Title: Hexosamine pathway metabolites in Drosophila melanogaster bodies under time-restricted feeding at the natural time, collected at ZT4

Adult fruit flies kept on a 12 h light:12 h dark cycle were fed only between ZT21 and ZT3, the late-night-to-morning window when flies normally eat, with water agar at other times. Fly bodies with heads removed were collected at ZT4, one hour after the feeding window closed. A targeted HILIC LC-MS/MS panel in negative ion mode measured intermediates of the hexosamine biosynthetic pathway. This pathway branches from glycolysis at fructose 6-phosphate, uses glutamine via the enzyme GFAT, and ends in UDP-N-acetylglucosamine, the donor for protein O-GlcNAcylation.

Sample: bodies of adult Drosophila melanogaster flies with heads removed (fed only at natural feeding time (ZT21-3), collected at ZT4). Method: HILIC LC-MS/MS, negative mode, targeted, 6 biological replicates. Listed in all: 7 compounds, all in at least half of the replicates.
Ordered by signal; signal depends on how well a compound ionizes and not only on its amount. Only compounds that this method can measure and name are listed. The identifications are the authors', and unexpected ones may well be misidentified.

Glucose 6-phosphate; UDP; Fructose 6-phosphate; UDP-N-acetylglucosamine; Glucosamine 6-phosphate; Glutamine; N-Acetylglucosamine 6-phosphate.

Glucose 6-phosphate and UDP give the strongest signals, and the end product UDP-N-acetylglucosamine sits well below them. These are instrument responses, and ionization efficiency differs between compounds, so the order is not a direct ranking of concentrations. Glutamine in particular ionizes poorly in negative mode and may be underrepresented.